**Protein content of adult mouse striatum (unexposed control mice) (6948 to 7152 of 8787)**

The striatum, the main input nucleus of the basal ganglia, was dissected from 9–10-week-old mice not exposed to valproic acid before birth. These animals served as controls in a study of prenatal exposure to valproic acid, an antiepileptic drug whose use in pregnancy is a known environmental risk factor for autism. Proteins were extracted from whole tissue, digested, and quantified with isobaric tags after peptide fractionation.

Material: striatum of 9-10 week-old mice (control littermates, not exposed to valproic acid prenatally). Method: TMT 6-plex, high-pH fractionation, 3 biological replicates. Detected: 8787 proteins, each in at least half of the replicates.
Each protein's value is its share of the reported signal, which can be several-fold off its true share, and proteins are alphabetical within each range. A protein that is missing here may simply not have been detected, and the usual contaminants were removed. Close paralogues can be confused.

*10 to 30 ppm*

| Gene | Protein id | Name |
| --- | --- | --- |
| Abhd17a | Q99JW1 | Alpha/beta hydrolase domain-containing protein 17A |
| Adgre1 | Q61549 | Adhesion G protein-coupled receptor E1 |
| Aga | Q64191 | N(4)-(beta-N-acetylglucosaminyl)-L-asparaginase |
| Amer3 | Q6NS69 | APC membrane recruitment protein 3 |
| Amz1 | Q8BVF9 | Archaemetzincin-1 |
| Anxa1 | P10107 | Annexin A1 |
| Ap1s2 | Q9DB50 | AP-1 complex subunit sigma-2 |
| Ap4m1 | Q9JKC7 | AP-4 complex subunit mu-1 |
| Arhgap45 | Q3TBD2 | Rho GTPase-activating protein 45 |
| Atraid | Q6PGD0 | All-trans retinoic acid-induced differentiation factor |
| Baalc | Q8VHV1 | Brain and acute leukemia cytoplasmic protein |
| Bcl9l | Q67FY2 | B-cell CLL/lymphoma 9-like protein |
| Bop1 | P97452 | Ribosome biogenesis protein BOP1 |
| Borcs8 | Q9D6Y4 | BLOC-1-related complex subunit 8 |
| Btbd9 | Q8C726 | BTB/POZ domain-containing protein 9 |
| Btrc | Q3ULA2 | F-box/WD repeat-containing protein 1A |
| Bud31 | Q6PGH1 | Protein BUD31 homolog |
| C1qc | Q02105 | Complement C1q subcomponent subunit C |
| Ca5b | Q9QZA0 | Carbonic anhydrase 5B, mitochondrial |
| Ca7 | Q9ERQ8 | Carbonic anhydrase 7 |
| Cbln1 | Q9R171 | Cerebellin-1 |
| Celf6 | Q7TN33 | CUGBP Elav-like family member 6 |
| Cep250 | Q60952 | Centrosome-associated protein CEP250 |
| Cers4 | Q9D6J1 | Ceramide synthase 4 |
| Cgn | P59242 | Cingulin |
| Chchd5 | Q9CQP3 | Coiled-coil-helix-coiled-coil-helix domain-containing protein 5 |
| Chml | Q9QZD5 | Rab proteins geranylgeranyltransferase component A 2 |
| Chst11 | Q9JME2 | Carbohydrate sulfotransferase 11 |
| Cnksr3 | Q8BMA3 | Connector enhancer of kinase suppressor of ras 3 |
| Colgalt1 | Q8K297 | Procollagen galactosyltransferase 1 |
| Crtc3 | Q91X84 | CREB-regulated transcription coactivator 3 |
| Cwf19l2 | Q8BG79 | CWF19-like protein 2 |
| Dapk2 | Q8VDF3 | Death-associated protein kinase 2 |
| Dcaf10 | A2AKB9 | DDB1- and CUL4-associated factor 10 |
| Ddx52 | Q8K301 | Probable ATP-dependent RNA helicase DDX52 |
| Dmac2 | Q9D7K5 | Distal membrane-arm assembly complex protein 2 |
| Dohh | Q99LN9 | Deoxyhypusine hydroxylase |
| Dok7 | Q18PE0 | Protein Dok-7 |
| Dolk | Q8R2Y3 | Dolichol kinase |
| Dusp12 | Q9D0T2 | Dual specificity protein phosphatase 12 |
| Dusp19 | Q8K4T5 | Dual specificity protein phosphatase 19 |
| Elac1 | Q8VEB6 | Zinc phosphodiesterase ELAC protein 1 |
| Erf | P70459 | ETS domain-containing transcription factor ERF |
| Espl1 | P60330 | Separin |
| Fam107b | Q3TGF2 | Protein FAM107B |
| Fam135a | Q6NS59 | Protein FAM135A |
| Fgd2 | Q8BY35 | FYVE, RhoGEF and PH domain-containing protein 2 |
| Fhdc1 | Q3ULZ2 | FH2 domain-containing protein 1 |
| Fra10ac1 | Q8BP78 | Protein FRA10AC1 homolog |
| Galnt7 | Q80VA0 | N-acetylgalactosaminyltransferase 7 |
| Gatad2a | Q8CHY6 | Transcriptional repressor p66 alpha |
| Git2 | Q9JLQ2 | ARF GTPase-activating protein GIT2 |
| Glrx2 | Q923X4 | Glutaredoxin-2, mitochondrial |
| Gmeb1 | Q9JL60 | Glucocorticoid modulatory element-binding protein 1 |
| Gpr89 | Q8BS95 | Golgi pH regulator |
| Grb14 | Q9JLM9 | Growth factor receptor-bound protein 14 |
| Gskip | Q8BGR8 | GSK3B-interacting protein |
| Gtpbp10 | Q8K013 | GTP-binding protein 10 |
| Hgsnat | Q3UDW8 | Heparan-alpha-glucosaminide N-acetyltransferase |
| Hs6st3 | Q9QYK4 | Heparan-sulfate 6-O-sulfotransferase 3 |
| Iah1 | Q9DB29 | Isoamyl acetate-hydrolyzing esterase 1 homolog |
| Icam1 | P13597 | Intercellular adhesion molecule 1 |
| Ift52 | Q62559 | Intraflagellar transport protein 52 homolog |
| Ikzf5 | Q8BU00 | Zinc finger protein Pegasus |
| Il1rapl2 | Q9ERS6 | X-linked interleukin-1 receptor accessory protein-like 2 |
| Immp2l | Q8BPT6 | Mitochondrial inner membrane protease subunit 2 |
| Kcnt2 | D3Z649 | Potassium channel subfamily T member 2 |
| Kctd5 | Q8VC57 | BTB/POZ domain-containing protein KCTD5 |
| Kdelr1 | Q99JH8 | ER lumen protein-retaining receptor 1 |
| Kiaa0232 | Q80U59 | Uncharacterized protein KIAA0232 |
| Ldb1 | P70662 | LIM domain-binding protein 1 |
| Lifr | P42703 | Leukemia inhibitory factor receptor |
| Lrfn3 | Q8BLY3 | Leucine-rich repeat and fibronectin type-III domain-containing protein 3 |
| Lrrc4 | Q99PH1 | Leucine-rich repeat-containing protein 4 |
| Lsm11 | Q8BUV6 | U7 snRNA-associated Sm-like protein LSm11 |
| Lyrm9 | Q3UN90 | LYR motif-containing protein 9 |
| Mak16 | Q8BGS0 | Protein MAK16 homolog |
| Man2b2 | O54782 | Epididymis-specific alpha-mannosidase |
| Map2k3 | O09110 | Dual specificity mitogen-activated protein kinase kinase 3 |
| Mapk7 | Q9WVS8 | Mitogen-activated protein kinase 7 |
| Mau2 | Q9D2X5 | MAU2 chromatid cohesion factor homolog |
| Mbd1 | Q9Z2E2 | Methyl-CpG-binding domain protein 1 |
| Mbtd1 | Q6P5G3 | MBT domain-containing protein 1 |
| Mcl1 | P97287 | Induced myeloid leukemia cell differentiation protein Mcl-1 homolog |
| Mdc1 | Q5PSV9 | Mediator of DNA damage checkpoint protein 1 |
| Mdk | P12025 | Midkine |
| Megf6 | Q80V70 | Multiple epidermal growth factor-like domains protein 6 |
| Mettl9 | Q9EPL4 | Protein-L-histidine N-pros-methyltransferase |
| Mfsd2a | Q9DA75 | Sodium-dependent lysophosphatidylcholine symporter 1 |
| Mical2 | Q8BML1 | [F-actin]-monooxygenase MICAL2 |
| Mindy3 | Q9CV28 | Ubiquitin carboxyl-terminal hydrolase MINDY-3 |
| Mmgt1 | Q8K273 | ER membrane protein complex subunit 5 |
| Mmrn2 | A6H6E2 | Multimerin-2 |
| Mphosph10 | Q810V0 | U3 small nucleolar ribonucleoprotein protein MPP10 |
| Mpv17 | P19258 | Mitochondrial inner membrane protein Mpv17 |
| Mrpl32 | Q9DCI9 | Large ribosomal subunit protein bL32m |
| Mxra7 | Q9CZH7 | Matrix-remodeling-associated protein 7 |
| Myo5b | P21271 | Unconventional myosin-Vb |
| Nelfcd | Q922L6 | Negative elongation factor D |
| Neu1 | O35657 | Sialidase-1 |
| Nhej1 | Q3KNJ2 | Non-homologous end-joining factor 1 |
| Nmnat2 | Q8BNJ3 | Nicotinamide/nicotinic acid mononucleotide adenylyltransferase 2 |
| Nop53 | Q8BK35 | Ribosome biogenesis protein NOP53 |
| Nos3 | P70313 | Nitric oxide synthase 3 |
| Nrde2 | Q80XC6 | Nuclear exosome regulator NRDE2 |
| Nrsn1 | P97799 | Neurensin-1 |
| Nsd2 | Q8BVE8 | Histone-lysine N-methyltransferase NSD2 |
| Nuak1 | Q641K5 | NUAK family SNF1-like kinase 1 |
| Paqr9 | Q6TCG2 | Membrane progesterone receptor epsilon |
| Pcdha10 | Q91Y20 | Protocadherin alpha-10 |
| Pdpn | Q62011 | Podoplanin |
| Plcd4 | Q8K3R3 | 1-phosphatidylinositol 4,5-bisphosphate phosphodiesterase delta-4 |
| Plekhg3 | Q4VAC9 | Pleckstrin homology domain-containing family G member 3 |
| Plppr5 | Q8BJ52 | Phospholipid phosphatase-related protein type 5 |
| Pomk | Q3TUA9 | Protein O-mannose kinase |
| Ppp1r14c | Q8R4S0 | Protein phosphatase 1 regulatory subunit 14C |
| Prkg1 | P0C605 | cGMP-dependent protein kinase 1 |
| Prr7 | Q3V0I2 | Proline-rich protein 7 |
| Psen1 | P49769 | Presenilin-1 |
| Q5EBG8 | Q5EBG8 | Uncharacterized protein C1orf50 homolog |
| Q80X32 | Q80X32 | UPF0461 protein C5orf24 homolog |
| Q9CWB7 | Q9CWB7 | Glutaredoxin-like protein C5orf63 homolog |
| Rab11fip4 | Q8BQP8 | Rab11 family-interacting protein 4 |
| Rabl2 | E9Q9D5 | Rab-like protein 2A |
| Ranbp17 | Q99NF8 | Ran-binding protein 17 |
| Rbfox3 | Q8BIF2 | RNA binding protein fox-1 homolog 3 |
| Rc3h1 | Q4VGL6 | Roquin-1 |
| Rcor3 | Q6PGA0 | REST corepressor 3 |
| Rhbdd2 | Q8VEK2 | Rhomboid domain-containing protein 2 |
| Rif1 | Q6PR54 | Telomere-associated protein RIF1 |
| Rnd3 | P61588 | Rho-related GTP-binding protein RhoE |
| Rnf11 | Q9QYK7 | RING finger protein 11 |
| Rnf170 | Q8CBG9 | E3 ubiquitin-protein ligase RNF170 |
| Rnf220 | Q6PDX6 | E3 ubiquitin-protein ligase Rnf220 |
| Rpl22l1 | Q9D7S7 | Ribosomal protein eL22-like 1 |
| Rps19bp1 | Q8C6B9 | Active regulator of SIRT1 |
| Rps6kb2 | Q9Z1M4 | Ribosomal protein S6 kinase beta-2 |
| Rwdd3 | Q8VIL2 | RWD domain-containing protein 3 |
| Rwdd4 | Q9CPR1 | RWD domain-containing protein 4 |
| Rxra | P28700 | Retinoic acid receptor RXR-alpha |
| Scarb1 | Q61009 | Scavenger receptor class B member 1 |
| Sco2 | Q8VCL2 | Protein SCO2 homolog, mitochondrial |
| Sde2 | Q8K1J5 | Splicing regulator SDE2 |
| Sdhaf4 | Q8BTE0 | Succinate dehydrogenase assembly factor 4, mitochondrial |
| Setx | A2AKX3 | Probable helicase senataxin |
| Sft2d2 | Q8VD57 | Vesicle transport protein SFT2B |
| Sgk2 | Q9QZS5 | Serine/threonine-protein kinase Sgk2 |
| Sgo2a | Q7TSY8 | Shugoshin 2A |
| Sharpin | Q91WA6 | Sharpin |
| Shisa6 | Q3UH99 | Protein shisa-6 |
| Sidt2 | Q8CIF6 | SID1 transmembrane family member 2 |
| Sigmar1 | O55242 | Sigma non-opioid intracellular receptor 1 |
| Ski | Q60698 | Ski oncogene |
| Slc30a10 | Q3UVU3 | Calcium/manganese antiporter SLC30A10 |
| Slc35f1 | Q8BGK5 | Solute carrier family 35 member F1 |
| Slc35f3 | Q1LZI2 | Solute carrier family 35 member F3 |
| Slc7a4 | Q8BLQ7 | Cationic amino acid transporter 4 |
| Snrpn | P63163 | Small nuclear ribonucleoprotein-associated protein N |
| Snx10 | Q9CWT3 | Sorting nexin-10 |
| Spin1 | Q61142 | Spindlin-1 |
| Sppl2b | Q3TD49 | Signal peptide peptidase-like 2B |
| Spry3 | Q3UUD2 | Protein sprouty homolog 3 |
| Srd5a3 | Q9WUP4 | Polyprenal reductase |
| Ssbp3 | Q9D032 | Single-stranded DNA-binding protein 3 |
| Stk11ip | Q3TAA7 | Serine/threonine-protein kinase 11-interacting protein |
| Stk16 | O88697 | Serine/threonine-protein kinase 16 |
| Sumo2 | P61957 | Small ubiquitin-related modifier 2 |
| Szrd1 | Q6NXN1 | SUZ RNA-binding domain-containing |
| Taf11 | Q99JX1 | Transcription initiation factor TFIID subunit 11 |
| Taf2 | Q8C176 | Transcription initiation factor TFIID subunit 2 |
| Taf5 | Q8C092 | Transcription initiation factor TFIID subunit 5 |
| Tbl3 | Q8C4J7 | Transducin beta-like protein 3 |
| Tbpl1 | P62340 | TATA box-binding protein-like 1 |
| Tcf4 | Q60722 | Transcription factor 4 |
| Tfcp2 | Q9ERA0 | Alpha-globin transcription factor CP2 |
| Tfeb | Q9R210 | Transcription factor EB |
| Tgfbr1 | Q64729 | TGF-beta receptor type-1 |
| Thbs4 | Q9Z1T2 | Thrombospondin-4 |
| Tlcd4 | Q8CGF5 | TLC domain-containing protein 4 |
| Tm2d2 | Q8R0I4 | TM2 domain-containing protein 2 |
| Tmem121b | Q99MX7 | Transmembrane protein 121B |
| Tmem132e | Q6IEE6 | Transmembrane protein 132E |
| Tmem223 | Q9CQE2 | Transmembrane protein 223 |
| Tnfaip8l3 | Q3TBL6 | Tumor necrosis factor alpha-induced protein 8-like protein 3 |
| Tnrc6c | Q3UHC0 | Trinucleotide repeat-containing gene 6C protein |
| Tox4 | Q8BU11 | TOX high mobility group box family member 4 |
| Trappc2 | Q9CQP2 | Trafficking protein particle complex subunit 2 |
| Trim65 | Q8BFW4 | E3 ubiquitin-protein ligase TRIM65 |
| Trmt61a | Q80XC2 | tRNA (adenine(58)-N(1))-methyltransferase catalytic subunit TRMT61A |
| Ttc14 | Q9CSP9 | Tetratricopeptide repeat protein 14 |
| Tulp3 | O88413 | Tubby-related protein 3 |
| Ube2q2 | Q8K2Z8 | Ubiquitin-conjugating enzyme E2 Q2 |
| Usp3 | Q91W36 | Ubiquitin carboxyl-terminal hydrolase 3 |
| Uxs1 | Q91XL3 | UDP-glucuronic acid decarboxylase 1 |
| Vamp8 | O70404 | Vesicle-associated membrane protein 8 |
| Vwf | Q8CIZ8 | von Willebrand factor |
| Xk | Q9QXY7 | Endoplasmic reticulum membrane adapter protein XK |
| Ybx3 | Q9JKB3 | Y-box-binding protein 3 |
| Yif1b | Q9CX30 | Protein YIF1B |
| Yipf4 | Q8C407 | Protein YIPF4 |
| Zcchc18 | Q8VD24 | Zinc finger CCHC domain-containing protein 18 |
| Zkscan1 | Q8BGS3 | Zinc finger protein with KRAB and SCAN domains 1 |
| Znf24 | Q91VN1 | Zinc finger protein 24 |
| Znf687 | Q9D2D7 | Zinc finger protein 687 |
| Zscan26 | Q5RJ54 | Zinc finger and SCAN domain-containing protein 26 |